Title: Saccharomyces cerevisiae VTC5 (Vacuole transporter chaperone complex subunit 5)

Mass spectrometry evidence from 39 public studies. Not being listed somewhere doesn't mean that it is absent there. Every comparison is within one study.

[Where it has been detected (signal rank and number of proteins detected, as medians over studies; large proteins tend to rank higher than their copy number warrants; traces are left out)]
cultured cells: rank 2300 of 3800 (24 studies, middle half 2000 to 2400)

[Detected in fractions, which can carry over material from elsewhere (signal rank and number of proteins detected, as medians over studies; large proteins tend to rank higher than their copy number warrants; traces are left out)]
cultured cells, vacuolar membrane: rank 42 of 2600 (1 study)
cultured cells, vacuoles: rank 120 of 1600 (4 studies, 86 to 340)
cultured cells, ER membranes, Rtn1 immunoisolation: rank 370 of 2300 (1 study)
cultured cells, ER membranes, Elo3 immunoisolation: rank 380 of 2100 (1 study)
cultured cells, carbonate-washed membranes: rank 550 of 2900 (1 study)
cultured cells, 6,000 g pellet: rank 1000 of 4000 (1 study)

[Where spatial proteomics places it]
vacuole: yeast cells

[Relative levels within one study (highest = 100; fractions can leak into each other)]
fractions of cultured cells: carbonate-washed membranes 100, ER membranes, Rtn1 immunoisolation 65, crude membranes 45, whole 17
fractions of cultured cells: 6,000 g pellet 100, 3,000 g pellet 46, 12,000 g pellet 40, 1,000 g pellet 36, down to 24,000 g pellet 8

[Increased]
Saccharomyces cerevisiae chemostat cultures at dilution rate 0.2 per hour | nitrogen limitation (C/N 30) vs carbon limitation | 1.6-fold (n=2)
Saccharomyces cerevisiae chemostat cultures at dilution rate 0.2 per hour | nitrogen limitation (C/N 50) vs carbon limitation | 1.8-fold (n=2)
baker's yeast cells | FAS2 promoter and 5' UTR swap vs wild type | 2.2-fold (n=4)

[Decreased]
wild-type Saccharomyces cerevisiae cells grown in SCD medium | tunicamycin (4 h) vs untreated | 2-fold (n=4)
wild-type Saccharomyces cerevisiae cells grown in SCD medium | tunicamycin (4 h) vs untreated, in rpn4 deletion cells | 1.5-fold (n=4)
glucose-limited chemostat cultures of Saccharomyces cerevisiae CEN.PK113-7D | two-compartment scale-down system with glucose gradients vs single well-mixed chemostat | 1.5-fold (n=18)
Saccharomyces cerevisiae cells | Hsf1 depletion with Msn2/Msn4 deletion vs wild type, at 37 °C for 60 min | 1.6-fold (n=3)
clarified lysate of Saccharomyces cerevisiae BY4742 cells from log-phase culture | desiccated and rehydrated soluble fraction vs total lysate | 2.6-fold (n=3)

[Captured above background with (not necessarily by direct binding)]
anti-ALFA pull-downs from Saccharomyces cerevisiae cells | ALFA-tagged Lcb1 lacking transmembrane helix 1 pull-down vs untagged control pull-down | 2.1-fold (n=3)

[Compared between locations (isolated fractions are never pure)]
Saccharomyces cerevisiae cells expressing Elo3 bait grown in SCD complete medium | Elo3-isolated ER membranes vs whole cell lysate | 18-fold higher (n=3)
Saccharomyces cerevisiae cells expressing Rtn1 bait grown in SCD complete medium | Rtn1-isolated ER membranes vs whole cell lysate | 19-fold higher (n=3)

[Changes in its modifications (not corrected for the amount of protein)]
S214 phosphorylation (P38966): Saccharomyces cerevisiae wild-type cells grown in synthetic dextrose complete medium | nitrogen starvation vs exponential growth, wild type | 3.9-fold higher (n=6)
S238 phosphorylation (P38966): Saccharomyces cerevisiae wild-type cells grown in synthetic dextrose complete medium | nitrogen starvation vs exponential growth, wild type | 1.5-fold lower (n=6)
S241 phosphorylation (P38966): Saccharomyces cerevisiae cells grown in SD medium | 8 days of starvation vs exponential growth, both untreated | 7.8-fold lower (n=3)
S241 phosphorylation (P38966): Saccharomyces cerevisiae BY4741 cells | starvation vs exponential growth | 2.4-fold lower (n=2)
S316 phosphorylation (P38966): Saccharomyces cerevisiae cells grown in synthetic dextrose complete medium | rim15 deletion vs wild type, both treated with rapamycin for 1 h | 2.2-fold higher (n=3)
S316 phosphorylation (P38966): Saccharomyces cerevisiae cells grown in synthetic dextrose complete medium | rapamycin for 1 h vs untreated, in npr1 deletion cells | 2.5-fold lower (n=3)
S316 phosphorylation (P38966): Saccharomyces cerevisiae wild-type cells grown in synthetic dextrose complete medium | nitrogen starvation vs exponential growth, wild type | 1.6-fold lower (n=6)
S327 phosphorylation (P38966): Saccharomyces cerevisiae wild-type cells grown in synthetic dextrose complete medium | nitrogen starvation vs exponential growth, wild type | 1.9-fold lower (n=6)
S336 phosphorylation (P38966): Saccharomyces cerevisiae wild-type cells grown in synthetic dextrose complete medium | nitrogen starvation vs exponential growth, wild type | 10-fold higher (n=6)
S338 phosphorylation (P38966): Saccharomyces cerevisiae wild-type cells grown in synthetic dextrose complete medium | nitrogen starvation vs exponential growth, wild type | 6.6-fold higher (n=6)
T334 phosphorylation (P38966): Saccharomyces cerevisiae wild-type cells grown in synthetic dextrose complete medium | nitrogen starvation vs exponential growth, wild type | 1.8-fold lower (n=6)